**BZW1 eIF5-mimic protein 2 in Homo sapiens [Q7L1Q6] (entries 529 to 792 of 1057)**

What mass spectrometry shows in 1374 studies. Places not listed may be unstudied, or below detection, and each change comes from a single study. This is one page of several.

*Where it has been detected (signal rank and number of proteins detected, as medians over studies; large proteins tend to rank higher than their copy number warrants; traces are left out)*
internal thoracic artery endothelial cells	rank 940 of 3000 (1 study)
SUP-T1 cells	rank 890 of 2700 (2 studies, 770 to 1000)
colorectal adenoma	rank 1200 of 5200 (2 studies, 1100 to 1300)
peripheral blood leukemia cells	rank 1300 of 5600 (3 studies)
uterine fluid	rank 850 of 2400 (1 study)
KMS-34 cells	rank 1200 of 4700 (1 study)
B cells	rank 1100 of 4400 (2 studies, 1100 to 1200)
medulloblastoma tumor	rank 1600 of 8300 (1 study)
olfactory neuroepithelial cells	rank 930 of 2900 (1 study)
pheochromocytoma cells	rank 1000 of 3600 (1 study)
OE33 cells	rank 1200 of 4600 (2 studies, 780 to 1600)
exocrine pancreas	rank 1300 of 5800 (2 studies, 870 to 1800)
SW1463 cells	rank 1600 of 8600 (1 study)
medulloblastoma	rank 1500 of 7700 (2 studies)
786-O cells	rank 760 of 1900 (2 studies, 450 to 1100)
Expi293F cells	rank 1000 of 3400 (1 study)
RH36 cells	rank 1100 of 4300 (1 study)
ABC-1 cells	rank 1000 of 3300 (1 study)
colorectal cancer organoids	rank 1400 of 6200 (3 studies, 300 to 1900)
SNU-387 cells	rank 1400 of 6300 (2 studies, 670 to 2100)
imBMEP-A cells	rank 1000 of 3500 (1 study)
blood platelets	rank 890 of 2600 (2 studies, 890 to 900)
SiHa cells	rank 670 of 1400 (1 study)
MM.1S cells	rank 1300 of 5600 (8 studies, middle half 1000 to 1700)
CuFi-5 cells	rank 1100 of 3700 (1 study)
H4 cells	rank 1300 of 5100 (1 study)
SK-BR-3 cells	rank 1300 of 5600 (3 studies, 1200 to 4000)
CFPAC-1 cells	rank 840 of 2200 (2 studies, 520 to 1100)
induced hepatocytes	rank 1400 of 5900 (1 study)
ReN-derived astrocytes	rank 870 of 2300 (1 study)
naive T cells	rank 1300 of 5400 (1 study)
foreskin fibroblasts	rank 990 of 3000 (3 studies, 750 to 1200)
NCI-H660 cells	rank 1800 of 9500 (1 study)
thoracic aorta	rank 1500 of 6800 (1 study)
BPH1 cells	rank 720 of 1600 (1 study)
peripheral blood AML blasts	rank 1300 of 5500 (1 study)
SK-N-BE(2)-C cells	rank 1200 of 4700 (1 study)
CD8+ T cells	rank 930 of 2600 (3 studies, 530 to 1300)
colorectal tumor	rank 1200 of 4000 (5 studies, 1100 to 1600)
iPSC-derived retinal pigment epithelium	rank 1600 of 7600 (1 study)
pancreas	rank 1200 of 4500 (5 studies, 1100 to 1900)
sonicate fluid	rank 970 of 2700 (1 study)
SK-N-BE(2) cells	rank 1500 of 6600 (2 studies, 1300 to 1700)
OE19 cells	rank 1100 of 3200 (1 study)
ECRF24 cells	rank 1100 of 3300 (1 study)
oral squamous cell carcinoma	rank 1300 of 4600 (1 study)
LOUCY cells	rank 1100 of 3600 (1 study)
HSB-2 cells	rank 1100 of 3300 (1 study)
naive B cells	rank 1100 of 3300 (2 studies, 980 to 1200)
MEG-01 cells	rank 1600 of 7300 (2 studies, 1400 to 1800)
brainstem	rank 1200 of 4000 (1 study)
MDA-MB-415 cells	rank 1200 of 4000 (1 study)
iPSC-derived neural stem cells (Homo sapiens with Zika virus)	rank 730 of 1500 (1 study)
SK-N-BE(2) cells (Homo sapiens with Human alphaherpesvirus 3)	rank 1400 of 5600 (1 study)
glioblastoma stem cells	rank 1100 of 3400 (1 study)
MCF7-TR cells	rank 1100 of 3100 (1 study)
HFE cells	rank 800 of 1700 (1 study)
vertebra	rank 1500 of 5700 (1 study)
ACHN cells	rank 1100 of 3400 (1 study)
2102Ep cells	rank 1100 of 3200 (1 study)
choroid plexus organoids	rank 1600 of 6300 (1 study)
liver	rank 1400 of 4800 (18 studies, middle half 1200 to 1700)
H460 cells	rank 1400 of 4800 (2 studies, 1000 to 1700)
KYSE-270 cells	rank 1800 of 8300 (1 study)
Capan-2 cells	rank 970 of 2400 (3 studies, 730 to 1200)
H1944 cells	rank 1000 of 2700 (1 study)
prefrontal cortex	rank 1800 of 8500 (1 study)
COR-L24 cells	rank 1800 of 8500 (1 study)
CD8+ T cell clones	rank 1100 of 2800 (1 study)
induced regulatory T cells	rank 1200 of 3500 (1 study)
epidermis	rank 940 of 2200 (2 studies, 540 to 1300)
P12-ICHIKAWA cells	rank 1200 of 3300 (1 study)
BeWo b30 cells	rank 1300 of 4000 (1 study)
hCMEC/D3 cells	rank 1500 of 5500 (2 studies, 1100 to 1900)
BT12 cells	rank 970 of 2400 (1 study)
skin	rank 1200 of 3400 (10 studies, middle half 910 to 1400)
cortical neurons	rank 940 of 2200 (1 study)
olfactory mucosa	rank 1200 of 3300 (1 study)
brown adipocytes	rank 1100 of 3100 (1 study)
MKN45 cells	rank 1000 of 2400 (1 study)
PNT1A cells	rank 1500 of 5300 (1 study)
HCT-15 cells	rank 1600 of 5900 (2 studies, 480 to 2700)
SK-HEP-1 cells	rank 1200 of 3600 (1 study)
VM-Cub-1 cells	rank 1000 of 2400 (1 study)
TT cells	rank 1800 of 8100 (1 study)
MKN cells	rank 970 of 2200 (1 study)
hepatocytes	rank 1200 of 3500 (7 studies, 740 to 1300)
memory T cells	rank 1500 of 5500 (1 study)
NLF cells	rank 1200 of 3600 (1 study)
ME-1 cells	rank 1600 of 5800 (1 study)
adipose tissue mast cells	rank 1100 of 3000 (1 study)
SF188 cells	rank 1100 of 2800 (1 study)
placenta	rank 950 of 2100 (2 studies, 800 to 1100)
H1975 cells	rank 1200 of 3000 (1 study)
rectal cancer	rank 1300 of 4000 (1 study)
breast	rank 1600 of 5900 (3 studies, 1000 to 3300)
SK-N-SH cells (Homo sapiens with Japanese encephalitis virus)	rank 1200 of 3200 (1 study)
esophageal epithelium	rank 1100 of 2500 (1 study)
PEER cells	rank 1200 of 3400 (1 study)
stem cell-derived islets	rank 1500 of 4700 (1 study)
menstrual blood-derived mesenchymal stem cells	rank 760 of 1300 (1 study)
intermediate monocytes	rank 1400 of 4100 (1 study)
colon	rank 1400 of 4400 (6 studies, 860 to 1800)
HFF cells infected with parasites (Toxoplasma gondii with Homo sapiens)	rank 1400 of 4000 (1 study)
hepatic progenitor cells	rank 1200 of 3400 (1 study)
SK-N-SH cells (Homo sapiens with West Nile virus)	rank 1200 of 3200 (1 study)
C-28/I2 cells	rank 1300 of 3800 (1 study)
hTERT-BJ-5ta fibroblasts	rank 1000 of 2300 (1 study)
blood neutrophils	rank 1300 of 3500 (10 studies, middle half 960 to 1500)
RCC4 cells	rank 1700 of 6300 (1 study)
WM-266-4 cells	rank 1100 of 2500 (1 study)
ALL-SIL cells	rank 1200 of 3300 (1 study)
pancreatic tumor epithelium	rank 1200 of 3200 (1 study)
pancreatic stroma	rank 980 of 2000 (1 study)
cortical plate	rank 1100 of 2600 (1 study)
infrarenal aorta	rank 1100 of 2300 (1 study)
H1688 cells	rank 1000 of 2200 (1 study)
mature scar	rank 830 of 1400 (1 study)
skeletal muscle myotubes	rank 1300 of 3400 (2 studies, 1100 to 1500)
iPSC-derived cardiomyocytes	rank 1700 of 6100 (6 studies, 330 to 2600)
skin mast cells	rank 1200 of 2900 (1 study)
stem cell-derived cardiomyocyte aggregates	rank 1400 of 4000 (1 study)
OVSAHO cells	rank 1600 of 5000 (1 study)
cardiac organoids	rank 1600 of 5200 (2 studies, 1300 to 1900)
neutrophils	rank 1200 of 3100 (4 studies, 820 to 2100)
amniotic fluid cells	rank 1200 of 2700 (1 study)
brain	rank 1600 of 5100 (3 studies, 1300 to 2300)
podocytes	rank 1200 of 2700 (2 studies, 830 to 1500)
bronchoalveolar lavage fluid	rank 1500 of 4600 (1 study)
carotid atherosclerotic plaque	rank 1300 of 3000 (2 studies, 920 to 1600)
kidney organoids	rank 1400 of 3800 (2 studies, 1300 to 1500)
pancreatic islets	rank 1600 of 4700 (3 studies, 570 to 2400)
C3A cells	rank 1400 of 3400 (1 study)
lung alveoli	rank 950 of 1700 (1 study)
Flp-In T-REx 293 cells	rank 2100 of 8300 (1 study)
honeycomb cyst airway	rank 1400 of 3500 (1 study)
oral squamous cell carcinoma tissue	rank 950 of 1700 (1 study)
CaOV3 cells	rank 1600 of 5000 (1 study)
fibroblastic foci	rank 1000 of 2000 (2 studies, 790 to 1300)
colon submucosa/wall	rank 1300 of 3000 (1 study)
CD4+ T cells	rank 1700 of 5200 (4 studies, 890 to 1800)
chronic lymphocytic leukemia cells	rank 1400 of 3800 (3 studies, 1300 to 1500)
skull	rank 1500 of 4200 (2 studies, 1300 to 1800)
cultured adipocytes	rank 1800 of 6000 (1 study)
SK-N-SH cells	rank 1400 of 3300 (1 study)
circulating osteoprogenitor cells	rank 1300 of 2900 (1 study)
HepaRG cells	rank 1100 of 2200 (3 studies, 1000 to 1300)
endometrial stromal cells	rank 850 of 1300 (1 study)
monocyte-derived dendritic cells	rank 1100 of 2100 (1 study)
tumor-associated macrophages	rank 1600 of 4700 (2 studies, 920 to 2400)
pelvis	rank 1800 of 5400 (1 study)
glioblastoma tumor	rank 1300 of 3100 (1 study)
platelets	rank 1400 of 3500 (5 studies, 1000 to 2300)
patient-derived tumoroids	rank 2000 of 6600 (1 study)
blastocyst	rank 1800 of 5800 (1 study)
epithelial cells	rank 1300 of 2900 (1 study)
placental villi (Homo sapiens with Zika virus)	rank 1400 of 3200 (1 study)
kidney cortex	rank 1700 of 4600 (2 studies, 1400 to 2000)
colon mucosa	rank 1500 of 3700 (4 studies, 1400 to 2100)
epidermal keratinocytes	rank 1300 of 2900 (3 studies, 670 to 1800)
naive pluripotent stem cells	rank 1600 of 4300 (1 study)
pancreatic tumor stroma	rank 1100 of 1900 (1 study)
cardiac microtissue	rank 1400 of 3300 (1 study)
WaGa cells (Homo sapiens with Merkel cell polyomavirus)	rank 1600 of 4200 (1 study)
KURAMOCHI cells	rank 1800 of 5100 (1 study)
Huh7 cells (Homo sapiens with Zika virus)	rank 1100 of 1800 (1 study)
OCI cells	rank 1400 of 2900 (1 study)
CD3+ T cells	rank 1400 of 3100 (1 study)
bile	rank 1100 of 2000 (2 studies, 1100 to 1200)
chorionic villi	rank 990 of 1500 (1 study)
bone marrow	rank 1600 of 3800 (2 studies, 1100 to 2000)
OV231 cells	rank 2200 of 7200 (1 study)
umbilical cord blood	rank 1200 of 2200 (1 study)
olfactory bulb	rank 1400 of 3000 (2 studies, 1200 to 1700)
skeletal muscle	rank 1700 of 4200 (5 studies, 580 to 2100)
trophoblast stem cells	rank 1700 of 4400 (1 study)
ascending colon	rank 1200 of 2300 (1 study)
SUIT-2.028 cells	rank 1100 of 1700 (1 study)
HFF-1 cells (Homo sapiens with Monkeypox virus)	rank 1500 of 3000 (1 study)
AMO-1 cells	rank 1700 of 3900 (2 studies, 930 to 2400)
placental villi	rank 1500 of 3200 (1 study)
gingival crevicular fluid (Homo sapiens with microbial community)	rank 1300 of 2500 (1 study)
UPMD2 cells	rank 1500 of 3200 (1 study)
IMR-32 cells	rank 1500 of 3200 (1 study)
macrophages	rank 1700 of 3900 (1 study)
NBL-S cells	rank 1700 of 3900 (1 study)
white matter	rank 2000 of 5200 (2 studies, 1600 to 2300)
SU-DIPGXIII cells	rank 1400 of 2600 (1 study)
iPSC-derived endothelial cells	rank 2200 of 6700 (1 study)
peripheral blood leukocytes	rank 1800 of 4100 (1 study)
NUGC cells	rank 1300 of 2200 (1 study)
cerebellum	rank 1700 of 3700 (2 studies, 1600 to 1800)
brainstem organoids	rank 1500 of 3000 (1 study)
OMM2.3 cells	rank 1600 of 3300 (1 study)
bone marrow reticulocytes	rank 1200 of 1700 (1 study)
kidney tubulointerstitium	rank 2300 of 6800 (1 study)
thyroid gland	rank 1800 of 4100 (2 studies, 1700 to 2000)
left atrium	rank 2100 of 5300 (1 study)
451Lu cells	rank 1800 of 4000 (1 study)
cerebral cortex	rank 2100 of 5500 (4 studies, 1100 to 3700)
Purkinje cells	rank 1700 of 3400 (1 study)
MKL-1 cells (Homo sapiens with Merkel cell polyomavirus)	rank 1800 of 3900 (1 study)
high-grade glioma	rank 1900 of 4600 (1 study)
glioblastoma primary cells	rank 1600 of 3200 (1 study)
JJN-3 cells	rank 2600 of 8400 (1 study)
skin tumor	rank 2300 of 6500 (1 study)
adrenal gland	rank 2300 of 6300 (3 studies, 2300 to 2500)
Huh7 cells (Homo sapiens with Poliovirus)	rank 1200 of 1800 (1 study)
dentate gyrus	rank 2000 of 4900 (1 study)
temporal cortex	rank 2000 of 4800 (2 studies, 1900 to 2100)
VL-17A cells	rank 2300 of 6100 (1 study)
jejunal enterocytes	rank 2300 of 6200 (1 study)
NCI-H929 cells	rank 2700 of 8500 (1 study)
patient-derived glioblastoma cells	rank 1900 of 4100 (1 study)
anus	rank 1500 of 2600 (1 study)
skeletal muscle fibers	rank 1500 of 2400 (1 study)
craniopharyngioma	rank 1800 of 3600 (1 study)
regulatory T cells	rank 1700 of 3100 (1 study)
PeTa cells	rank 1800 of 3700 (1 study)
jejunal mucosa	rank 2400 of 6400 (1 study)
vertebra bone marrow	rank 2300 of 5400 (1 study)
kidney	rank 1900 of 3900 (5 studies, 1400 to 2400)
nasal epithelium ALI culture (Homo sapiens with Severe acute respiratory syndrome coronavirus 2)	rank 2000 of 4300 (1 study)
nasal epithelium ALI culture	rank 2000 of 4300 (1 study)
heart left ventricle	rank 2500 of 6800 (2 studies, 1500 to 3600)
soleus muscle	rank 1900 of 3600 (1 study)
subcutaneous adipose tissue	rank 2200 of 4800 (2 studies, 1800 to 2500)
conventional CD4+ T cells	rank 1700 of 3000 (1 study)
tonsil	rank 2200 of 5000 (1 study)
acute myeloid leukemia cells	rank 2100 of 4300 (1 study)
anterior lens capsule	rank 2300 of 5500 (1 study)
right atrium	rank 2300 of 5200 (2 studies, 2300 to 2400)
meningioma	rank 1500 of 2100 (1 study)
NUGC-4 cells	rank 1600 of 2300 (1 study)
bile duct	rank 2200 of 4600 (1 study)
adrenal medulla	rank 1600 of 2400 (1 study)
visceral adipose tissue	rank 1600 of 2300 (1 study)
thrombus	rank 1600 of 2300 (1 study)
H226 cells	rank 1900 of 3100 (1 study)
femoral artery	rank 2000 of 3600 (1 study)
ileum	rank 2000 of 3500 (1 study)
hippocampus	rank 2300 of 4700 (2 studies, 2300 to 2400)
mitral valve	rank 1900 of 3000 (1 study)
alveolar type 2 epithelial cells	rank 1800 of 2600 (1 study)
pelvis bone marrow	rank 2600 of 5500 (1 study)
perirhinal cortex	rank 2500 of 4900 (1 study)
QH cells	rank 2100 of 3500 (1 study)
diffuse intrinsic pontine glioma cells	rank 1800 of 2600 (1 study)
SCaBER cells	rank 2600 of 5400 (1 study)
paraganglioma	rank 2100 of 3500 (1 study)
substantia nigra	rank 2600 of 5200 (1 study)
KARPAS-45 cells	rank 2200 of 3400 (1 study)
UPMM3 cells	rank 2100 of 3200 (1 study)
sensorimotor cortex	rank 2200 of 3200 (1 study)
CA1 region of hippocampus	rank 2900 of 5300 (1 study)
occipital artery	rank 2600 of 4200 (1 study)
endometrium	rank 2500 of 4000 (1 study)
intracellular in epithelial cells (Pseudomonas aeruginosa with Homo sapiens)	rank 2600 of 4200 (1 study)
2-cell embryo	rank 3300 of 6100 (1 study)
kidney tubules	rank 3000 of 5000 (1 study)
skull bone marrow	rank 2800 of 4300 (1 study)
entorhinal cortex	rank 3000 of 4800 (1 study)
myocardium	rank 3400 of 6000 (1 study)
heart	rank 3000 of 4400 (1 study)